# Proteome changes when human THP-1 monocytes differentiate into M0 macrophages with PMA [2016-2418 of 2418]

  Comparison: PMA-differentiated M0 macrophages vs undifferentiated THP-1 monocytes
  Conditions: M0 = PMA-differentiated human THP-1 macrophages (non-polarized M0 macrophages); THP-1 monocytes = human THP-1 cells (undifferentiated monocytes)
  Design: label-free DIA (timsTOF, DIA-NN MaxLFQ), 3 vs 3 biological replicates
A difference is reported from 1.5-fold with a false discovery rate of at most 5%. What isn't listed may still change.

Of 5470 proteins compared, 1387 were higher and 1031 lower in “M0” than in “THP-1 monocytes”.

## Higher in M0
  TDRKH [Q9Y2W6]  1.8x, q=0.001
  NDUFS4 [O43181]  1.8x, q=1e-05
  NIPSNAP3A [Q9UFN0]  1.8x, q=3e-05
  NDUFC2 [O95298]  1.8x, q=0.0001
  SIGMAR1 [Q99720]  1.8x, q=0.003
  NIT1 [Q86X76]  1.8x, q=2e-05
  FBXL18 [Q96ME1]  1.8x, q=0.0001
  SUCLA2 [Q9P2R7]  1.8x, q=4e-06
  VWA8 [A3KMH1]  1.8x, q=7e-05
  MOV10 [Q9HCE1]  1.8x, q=6e-05
  SEPTIN9 [Q9UHD8]  1.8x, q=2e-05
  NDUFA8 [P51970]  1.8x, q=0.0004
  NDUFAF7 [Q7L592]  1.8x, q=0.01
  STX4 [Q12846]  1.8x, q=2e-05
  TMEM62 [Q0P6H9]  1.8x, q=0.02
  NDUFB9 [Q9Y6M9]  1.8x, q=0.0007
  CNK3/IPCEF1/IPCEF1 [G9CGD6]  1.8x, q=0.0006
  ACTR1B [P42025]  1.8x, q=0.02
  FUNDC2 [Q9BWH2]  1.8x, q=0.0003
  ACSF3 [Q4G176]  1.8x, q=5e-05
  SDC2 [P34741]  1.8x, q=0.006
  CAPG [P40121]  1.8x, q=2e-05
  STX10 [O60499]  1.8x, q=0.0005
  B3GAT3 [O94766]  1.8x, q=0.0005
  SERPINB1 [P30740]  1.8x, q=0.001
  LNPK [Q9C0E8]  1.8x, q=0.0003
  TMEM259 [Q4ZIN3]  1.8x, q=0.02
  RNF13 [O43567]  1.8x, q=0.03
  ECHDC1 [Q9NTX5]  1.8x, q=0.0002
  PPOX [P50336]  1.8x, q=0.0002
  COX4I1 [P13073]  1.8x, q=0.0005
  RASA1 [P20936]  1.8x, q=0.0002
  SLC35E1 [Q96K37]  1.8x, q=0.005
  PCYT1A [P49585]  1.8x, q=6e-05
  DAD1 [P61803]  1.8x, q=6e-05
  PTPRC [P08575]  1.8x, q=1e-05
  KCNAB2 [Q13303]  1.8x, q=2e-05
  SPCS2 [Q15005]  1.8x, q=0.0009
  NDUFV1 [P49821]  1.8x, q=1e-05
  OXSM [Q9NWU1]  1.8x, q=0.0008
  RAB2A [P61019]  1.8x, q=5e-05
  TAPBPL [Q9BX59]  1.8x, q=0.002
  COL1A2 [P08123]  1.8x, q=0.005
  LPCAT3 [Q6P1A2]  1.8x, q=0.004
  GSR [P00390]  1.8x, q=3e-05
  ISCU [Q9H1K1]  1.8x, q=0.001
  CD109 [Q6YHK3]  1.8x, q=0.0007
  MFSD8 [Q8NHS3]  1.8x, q=0.02
  TLE3 [Q04726]  1.8x, q=4e-05
  RNFT1 [Q5M7Z0]  1.8x, q=0.01
  VPS18 [Q9P253]  1.8x, q=3e-05
  ECSIT [Q9BQ95]  1.8x, q=0.009
  LAPTM5 [Q13571]  1.8x, q=0.002
  PTPMT1 [Q8WUK0]  1.8x, q=0.0006
  AIF1 [P55008]  1.8x, q=0.0003
  ATPAF2 [Q8N5M1]  1.8x, q=0.0004
  SNX6 [Q9UNH7]  1.8x, q=3e-05
  CMC1 [Q7Z7K0]  1.8x, q=0.003
  SEL1L [Q9UBV2]  1.8x, q=0.0002
  DNAJC10 [Q8IXB1]  1.8x, q=3e-05
  SLC38A9 [Q8NBW4]  1.8x, q=0.04
  MILR1 [Q7Z6M3]  1.8x, q=0.01
  TIMM50 [Q3ZCQ8]  1.8x, q=8e-06
  COX7A2 [P14406]  1.8x, q=3e-05
  CAPZA1 [P52907]  1.8x, q=3e-05
  MT-CO2 [P00403]  1.8x, q=6e-05
  NDUFA10 [O95299]  1.8x, q=2e-05
  RALB [P11234]  1.8x, q=9e-05
  DNAJC13 [O75165]  1.8x, q=3e-05
  PTGR3 [Q8N4Q0]  1.8x, q=0.002
  USP46 [P62068]  1.8x, q=0.04
  GNA13 [Q14344]  1.8x, q=2e-05
  DMXL2 [Q8TDJ6]  1.8x, q=0.0001
  OCIAD2 [Q56VL3]  1.8x, q=0.0003
  ATP2A2 [P16615]  1.8x, q=2e-05
  GSS [P48637]  1.8x, q=7e-06
  OSBPL8 [Q9BZF1]  1.8x, q=3e-05
  FH [P07954]  1.8x, q=3e-05
  MAGT1 [Q9H0U3]  1.8x, q=0.0003
  H1-0 [P07305]  1.8x, q=0.0002
  NFAM1 [Q8NET5]  1.8x, q=0.01
  IARS2 [Q9NSE4]  1.8x, q=2e-05
  WASF2 [Q9Y6W5]  1.8x, q=2e-05
  DIABLO [Q9NR28]  1.8x, q=0.0001
  PEF1 [Q9UBV8]  1.8x, q=0.01
  MICU2 [Q8IYU8]  1.8x, q=0.005
  TNKS1BP1 [Q9C0C2]  1.8x, q=0.0002
  ANTXR2 [P58335]  1.8x, q=0.001
  DYNC1LI2 [O43237]  1.8x, q=4e-05
  MRTFB [Q9ULH7]  1.7x, q=0.0009
  EIF4A2 [Q14240]  1.7x, q=0.0003
  HADHA [P40939]  1.7x, q=1e-05
  BIN1 [O00499]  1.7x, q=0.04
  SNX14 [Q9Y5W7]  1.7x, q=0.01
  ALG9 [Q9H6U8]  1.7x, q=0.002
  TXNDC17 [Q9BRA2]  1.7x, q=0.0006
  TRAPPC1 [Q9Y5R8]  1.7x, q=0.0004
  ZFPL1 [O95159]  1.7x, q=0.004
  TOR1AIP1 [Q5JTV8]  1.7x, q=1e-05
  YWHAZ [P63104]  1.7x, q=6e-05
  ILVBL [A1L0T0]  1.7x, q=0.0002
  ABCD3 [P28288]  1.7x, q=2e-05
  NF1 [P21359]  1.7x, q=0.0008
  TIMMDC1 [Q9NPL8]  1.7x, q=0.0004
  GNPTG [Q9UJJ9]  1.7x, q=0.0007
  ADO [Q96SZ5]  1.7x, q=0.0009
  MAN2C1 [Q9NTJ4]  1.7x, q=0.009
  SKAP2 [O75563]  1.7x, q=4e-05
  CTSC [P53634]  1.7x, q=0.0002
  RDH13 [Q8NBN7]  1.7x, q=0.0001
  STXBP3 [O00186]  1.7x, q=3e-05
  BCL2L13 [Q9BXK5]  1.7x, q=8e-05
  CLCN3 [P51790]  1.7x, q=0.008
  SNX30 [Q5VWJ9]  1.7x, q=0.001
  TMEM106B [Q9NUM4]  1.7x, q=0.0001
  DCAF5 [Q96JK2]  1.7x, q=0.04
  VAPA [Q9P0L0]  1.7x, q=9e-06
  RPN2 [P04844]  1.7x, q=0.0002
  SPCS3 [P61009]  1.7x, q=2e-05
  ATP6V1F [Q16864]  1.7x, q=0.02
  RMC1 [Q96DM3]  1.7x, q=0.0004
  HACL1 [Q9UJ83]  1.7x, q=0.001
  PEX1 [O43933]  1.7x, q=0.02
  CERS6 [Q6ZMG9]  1.7x, q=0.03
  ZC3H12D [A2A288]  1.7x, q=0.005
  HSPA9 [P38646]  1.7x, q=2e-05
  DENND4C [Q5VZ89]  1.7x, q=0.001
  VAPB [O95292]  1.7x, q=3e-05
  SEPSECS [Q9HD40]  1.7x, q=0.006
  PIGX [Q8TBF5]  1.7x, q=0.02
  MTMR9 [Q96QG7]  1.7x, q=0.0004
  BASP1 [P80723]  1.7x, q=2e-05
  GOLGA5 [Q8TBA6]  1.7x, q=0.0003
  TIMM44 [O43615]  1.7x, q=3e-05
  RAP1A [P62834]  1.7x, q=1e-05
  ETFDH [Q16134]  1.7x, q=0.0003
  WDR1 [O75083]  1.7x, q=7e-05
  LARS2 [Q15031]  1.7x, q=2e-05
  PIGU [Q9H490]  1.7x, q=0.01
  NUDT19 [A8MXV4]  1.7x, q=0.0001
  OPA1 [O60313]  1.7x, q=2e-05
  BCS1L [Q9Y276]  1.7x, q=0.0002
  PTPN12 [Q05209]  1.7x, q=0.0001
  STX7 [O15400]  1.7x, q=4e-05
  PNP [P00491]  1.7x, q=0.001
  ROGDI [Q9GZN7]  1.7x, q=0.01
  FCER1G [P30273]  1.7x, q=3e-05
  CHCHD7 [Q9BUK0]  1.7x, q=0.05
  DCAF8 [Q5TAQ9]  1.7x, q=2e-05
  HARS2 [P49590]  1.7x, q=0.0001
  SLC25A12 [O75746]  1.7x, q=0.0001
  ENOSF1 [Q7L5Y1]  1.7x, q=0.002
  UBXN4 [Q92575]  1.7x, q=7e-05
  SORL1 [Q92673]  1.7x, q=0.0001
  MTRF1L [Q9UGC7]  1.7x, q=0.007
  GMIP [Q9P107]  1.7x, q=8e-05
  VPS8 [Q8N3P4]  1.7x, q=0.004
  PDLIM5 [Q96HC4]  1.7x, q=0.0002
  LGALS8 [O00214]  1.7x, q=0.004
  COX15 [Q7KZN9]  1.7x, q=0.02
  DNAJC16 [Q9Y2G8]  1.7x, q=0.01
  LRSAM1 [Q6UWE0]  1.7x, q=0.0009
  MAVS [Q7Z434]  1.7x, q=7e-05
  GPR180 [Q86V85]  1.7x, q=0.02
  DDOST [P39656]  1.7x, q=1e-05
  ATAD1 [Q8NBU5]  1.7x, q=3e-05
  SRSF4 [Q08170]  1.7x, q=0.003
  EPB41L3 [Q9Y2J2]  1.7x, q=0.001
  ATP2A3 [Q93084]  1.7x, q=0.0002
  C2orf76 [Q3KRA6]  1.7x, q=0.0003
  ABI1 [Q8IZP0]  1.7x, q=0.0007
  DCAKD [Q8WVC6]  1.7x, q=0.0002
  CORO2A [Q92828]  1.7x, q=0.001
  TRIM38 [O00635]  1.7x, q=0.01
  ECHS1 [P30084]  1.7x, q=0.0001
  NDUFA13 [Q9P0J0]  1.7x, q=0.0003
  RBKS [Q9H477]  1.7x, q=0.01
  PIP5K1C [O60331]  1.7x, q=0.003
  PCTP [Q9UKL6]  1.7x, q=0.001
  TSFM [P43897]  1.7x, q=3e-05
  TOMM22 [Q9NS69]  1.7x, q=0.002
  DBI [P07108]  1.7x, q=0.03
  CS [O75390]  1.7x, q=2e-05
  ITSN1 [Q15811]  1.7x, q=0.02
  IDH2 [P48735]  1.7x, q=2e-05
  PLEKHF1 [Q96S99]  1.6x, q=0.005
  ACYP2 [P14621]  1.6x, q=0.001
  TMX2 [Q9Y320]  1.6x, q=7e-05
  MT-ATP8 [P03928]  1.6x, q=0.005
  PSMD5 [Q16401]  1.6x, q=9e-05
  OVCA2 [Q8WZ82]  1.6x, q=0.001
  ATG16L1 [Q676U5]  1.6x, q=0.001
  UFSP2 [Q9NUQ7]  1.6x, q=0.001
  NDUFS5 [O43920]  1.6x, q=0.0006
  PYGB [P11216]  1.6x, q=0.0001
  TMEM104 [Q8NE00]  1.6x, q=0.002
  ALG3 [Q92685]  1.6x, q=0.003
  OXA1L [Q15070]  1.6x, q=0.0003
  GOSR1 [O95249]  1.6x, q=0.0003
  ALDH4A1 [P30038]  1.6x, q=0.0006
  YIPF5 [Q969M3]  1.6x, q=0.008
  ARMC1 [Q9NVT9]  1.6x, q=0.003
  SPPL2A [Q8TCT8]  1.6x, q=0.02
  NDUFA6 [P56556]  1.6x, q=0.002
  DNAJB12 [Q9NXW2]  1.6x, q=0.0002
  IL18 [Q14116]  1.6x, q=0.006
  LCMT1 [Q9UIC8]  1.6x, q=0.0007
  DOCK5 [Q9H7D0]  1.6x, q=0.0005
  DDI2 [Q5TDH0]  1.6x, q=0.0001
  AP1S2 [P56377]  1.6x, q=4e-05
  PTDSS1 [P48651]  1.6x, q=0.008
  ATP11A [P98196]  1.6x, q=0.0005
  PGM2 [Q96G03]  1.6x, q=8e-05
  PARP12 [Q9H0J9]  1.6x, q=0.02
  BET1L [Q9NYM9]  1.6x, q=0.002
  TMED9 [Q9BVK6]  1.6x, q=0.0002
  MOB2 [Q70IA6]  1.6x, q=0.04
  MKRN1 [Q9UHC7]  1.6x, q=0.01
  RECQL [P46063]  1.6x, q=0.0004
  MDH2 [P40926]  1.6x, q=3e-05
  VPS13C [Q709C8]  1.6x, q=5e-05
  CANX [P27824]  1.6x, q=5e-05
  COX5B [P10606]  1.6x, q=0.0007
  EEA1 [Q15075]  1.6x, q=7e-05
  ENDOD1 [O94919]  1.6x, q=0.01
  TUFM [P49411]  1.6x, q=2e-05
  BLOC1S1 [P78537]  1.6x, q=0.0007
  HGSNAT [Q68CP4]  1.6x, q=0.003
  ME2 [P23368]  1.6x, q=5e-05
  RSPRY1 [Q96DX4]  1.6x, q=0.01
  ACY1 [Q03154]  1.6x, q=0.0004
  ARPC2 [O15144]  1.6x, q=8e-05
  TIMM10 [P62072]  1.6x, q=0.0004
  LPP [Q93052]  1.6x, q=0.0006
  CAPZB [P47756]  1.6x, q=4e-05
  B3GLCT [Q6Y288]  1.6x, q=0.0009
  WDR45B [Q5MNZ6]  1.6x, q=0.003
  PIGG [Q5H8A4]  1.6x, q=0.04
  NDUFB11 [Q9NX14]  1.6x, q=0.007
  COL1A1 [P02452]  1.6x, q=0.005
  MAPK1 [P28482]  1.6x, q=0.0001
  FUT8 [Q9BYC5]  1.6x, q=0.0008
  ZFYVE19 [Q96K21]  1.6x, q=0.0006
  GPX1 [P07203]  1.6x, q=7e-05
  AMPD2 [Q01433]  1.6x, q=6e-05
  YWHAQ [P27348]  1.6x, q=6e-05
  COX6B1 [P14854]  1.6x, q=0.02
  LIG4 [P49917]  1.6x, q=0.001
  CD151 [P48509]  1.6x, q=0.05
  SEC61B [P60468]  1.6x, q=0.0001
  CRLF3 [Q8IUI8]  1.6x, q=0.001
  KLC4 [Q9NSK0]  1.6x, q=0.0009
  LYRM2 [Q9NU23]  1.6x, q=0.009
  RRBP1 [Q9P2E9]  1.6x, q=7e-05
  ALG5 [Q9Y673]  1.6x, q=0.0003
  RTCA [O00442]  1.6x, q=9e-05
  VAMP7 [P51809]  1.6x, q=4e-05
  TKTL1 [P51854]  1.6x, q=5e-05
  RAB8A [P61006]  1.6x, q=0.0002
  AK1 [P00568]  1.6x, q=0.0002
  PTGR2 [Q8N8N7]  1.6x, q=0.001
  STX3 [Q13277]  1.6x, q=0.0005
  CDK5 [Q00535]  1.6x, q=0.0005
  TRAPPC6B [Q86SZ2]  1.6x, q=0.003
  NAGPA [Q9UK23]  1.6x, q=0.001
  G6PD [P11413]  1.6x, q=0.0001
  ABHD14B [Q96IU4]  1.6x, q=0.0001
  CSRP1 [P21291]  1.6x, q=0.0002
  MAP7D1 [Q3KQU3]  1.6x, q=0.001
  RASAL3 [Q86YV0]  1.6x, q=0.02
  MCFD2 [Q8NI22]  1.6x, q=0.03
  CLCC1 [Q96S66]  1.6x, q=0.0002
  WASHC2A [Q641Q2]  1.6x, q=0.001
  RAB22A [Q9UL26]  1.6x, q=0.002
  FAR2 [Q96K12]  1.6x, q=0.0005
  B2M [P61769]  1.6x, q=0.0002
  NDUFA2 [O43678]  1.6x, q=0.0001
  NPTN [Q9Y639]  1.6x, q=0.0002
  CUL4B [Q13620]  1.6x, q=0.001
  FN3K [Q9H479]  1.6x, q=0.007
  SSR1 [P43307]  1.6x, q=0.005
  TOMM70 [O94826]  1.6x, q=0.0002
  HMOX2 [P30519]  1.6x, q=7e-05
  SELENOT [P62341]  1.6x, q=0.0003
  GALE [Q14376]  1.6x, q=0.01
  SLC25A35 [Q3KQZ1]  1.6x, q=0.03
  NUMB [P49757]  1.6x, q=0.002
  NANS [Q9NR45]  1.6x, q=0.0005
  RUNX3 [Q13761]  1.6x, q=0.005
  UBAC2 [Q8NBM4]  1.6x, q=6e-05
  TMEM230 [Q96A57]  1.6x, q=0.02
  MBD2 [Q9UBB5]  1.6x, q=0.0006
  ABR [Q12979]  1.6x, q=0.0002
  PIEZO1 [Q92508]  1.6x, q=0.003
  RAB29 [O14966]  1.6x, q=0.0008
  SNX17 [Q15036]  1.6x, q=0.005
  AP2S1 [P53680]  1.6x, q=0.02
  STK38L [Q9Y2H1]  1.6x, q=0.003
  COA6 [Q5JTJ3]  1.6x, q=0.0002
  DNM1L [O00429]  1.6x, q=5e-05
  SERPINB6 [P35237]  1.6x, q=7e-05
  RMDN1 [Q96DB5]  1.6x, q=0.0002
  YPEL5 [P62699]  1.6x, q=0.009
  ERO1B [Q86YB8]  1.6x, q=0.005
  WASHC5 [Q12768]  1.6x, q=0.0002
  LMAN2 [Q12907]  1.6x, q=0.0009
  FYCO1 [Q9BQS8]  1.6x, q=0.007
  TES [Q9UGI8]  1.6x, q=0.05
  RAB21 [Q9UL25]  1.5x, q=5e-05
  ERCC4 [Q92889]  1.5x, q=0.003
  PITPNA [Q00169]  1.5x, q=0.003
  NDUFV2 [P19404]  1.5x, q=8e-05
  NDUFS1 [P28331]  1.5x, q=4e-05
  ACTN1 [P12814]  1.5x, q=0.0007
  TGFBRAP1 [Q8WUH2]  1.5x, q=0.004
  SLC16A3 [O15427]  1.5x, q=4e-05
  RAB5A [P20339]  1.5x, q=0.0002
  KIAA0319L [Q8IZA0]  1.5x, q=0.04
  PEPD [P12955]  1.5x, q=0.0003
  SRPRB [Q9Y5M8]  1.5x, q=0.0001
  KLHL36 [Q8N4N3]  1.5x, q=0.04
  ACSS1 [Q9NUB1]  1.5x, q=0.001
  GCC2 [Q8IWJ2]  1.5x, q=0.003
  INF2 [Q27J81]  1.5x, q=0.0002
  FAM3C [Q92520]  1.5x, q=0.002
  RAB34 [Q9BZG1]  1.5x, q=0.002
  RARS2 [Q5T160]  1.5x, q=0.0006
  NDUFS3 [O75489]  1.5x, q=4e-05
  GNPDA2 [Q8TDQ7]  1.5x, q=0.04
  HSPA5 [P11021]  1.5x, q=0.0007
  CASP7 [P55210]  1.5x, q=0.01
  ACO2 [Q99798]  1.5x, q=0.0001
  TUT7 [Q5VYS8]  1.5x, q=0.002
  ACTB [P60709]  1.5x, q=0.0009
  PLOD3 [O60568]  1.5x, q=8e-05
  TRAPPC4 [Q9Y296]  1.5x, q=0.002
  STOML2 [Q9UJZ1]  1.5x, q=0.001
  S100A4 [P26447]  1.5x, q=0.0002
  RABGAP1 [Q9Y3P9]  1.5x, q=0.001
  SACM1L [Q9NTJ5]  1.5x, q=5e-05
  SARS2 [Q9NP81]  1.5x, q=0.0005
  SNX1 [Q13596]  1.5x, q=5e-05
  HTATIP2 [Q9BUP3]  1.5x, q=0.0004
  FCHO2 [Q0JRZ9]  1.5x, q=0.04
  PDIA3 [P30101]  1.5x, q=0.0001
  CDKN1B [P46527]  1.5x, q=0.005
  DPY30 [Q9C005]  1.5x, q=0.03
  CARD6 [Q9BX69]  1.5x, q=0.04
  APIP [Q96GX9]  1.5x, q=0.0002
  RABL3 [Q5HYI8]  1.5x, q=0.0003
  VDAC3 [Q9Y277]  1.5x, q=0.001
  HSPD1 [P10809]  1.5x, q=0.0002
  MIA2 [Q96PC5]  1.5x, q=8e-05
  SCAMP1 [O15126]  1.5x, q=0.003
  CLTC [Q00610]  1.5x, q=9e-05
  HECTD3 [Q5T447]  1.5x, q=0.007
  GET3 [O43681]  1.5x, q=0.002
  COQ8B [Q96D53]  1.5x, q=0.003
  GAPDH [P04406]  1.5x, q=0.0005
  DAP [P51397]  1.5x, q=0.04
  NEMP1 [O14524]  1.5x, q=0.005
  AMFR [Q9UKV5]  1.5x, q=0.02
  LPIN2 [Q92539]  1.5x, q=0.04
  SH3BGRL [O75368]  1.5x, q=6e-05
  ALDH5A1 [P51649]  1.5x, q=0.0006
  BAG4 [O95429]  1.5x, q=0.02

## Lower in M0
  POLR2E [P19388]  1.5x, q=0.0001
  ASS1 [P00966]  1.5x, q=0.0005
  PFKP [Q01813]  1.5x, q=0.0005
  RANGAP1 [P46060]  1.5x, q=7e-05
  NCOR1 [O75376]  1.5x, q=0.003
  REPS1 [Q96D71]  1.5x, q=0.0008
  RBBP5 [Q15291]  1.5x, q=0.0004
  RSL24D1 [Q9UHA3]  1.5x, q=0.01
  RPL34 [P49207]  1.5x, q=0.0002
  RAVER1 [Q8IY67]  1.5x, q=0.0002
  NMD3 [Q96D46]  1.5x, q=0.004
  CUTA [O60888]  1.5x, q=0.02
  DNTTIP1 [Q9H147]  1.5x, q=0.0009
  ERCC5 [P28715]  1.5x, q=0.003
  EXOSC2 [Q13868]  1.5x, q=0.0002
  HNRNPU [Q00839]  1.5x, q=0.0001
  LCLAT1 [Q6UWP7]  1.5x, q=0.001
  KIF2A [O00139]  1.5x, q=0.0002
  DDX27 [Q96GQ7]  1.5x, q=0.0002
  SRGN [P10124]  1.5x, q=0.02
  NELFE [P18615]  1.5x, q=0.002
  CHD8 [Q9HCK8]  1.5x, q=0.004
  SMARCAD1 [Q9H4L7]  1.5x, q=0.007
  URI1 [O94763]  1.5x, q=0.003
  WRNIP1 [Q96S55]  1.5x, q=0.002
  IFITM3 [Q01628]  1.5x, q=0.009
  PPIL3 [Q9H2H8]  1.5x, q=0.0004
  ROCK2 [O75116]  1.5x, q=0.002
  KHSRP [Q92945]  1.5x, q=8e-05
  EPN1 [Q9Y6I3]  1.5x, q=0.005
  FKBP4 [Q02790]  1.5x, q=0.0001
  RPL19 [P84098]  1.5x, q=0.0006
  BUB3 [O43684]  1.5x, q=0.0005
  PLEKHF2 [Q9H8W4]  1.5x, q=0.007
  GARS1 [P41250]  1.5x, q=0.0002
  PIH1D1 [Q9NWS0]  1.5x, q=0.0005
  NOL8 [Q76FK4]  1.5x, q=0.009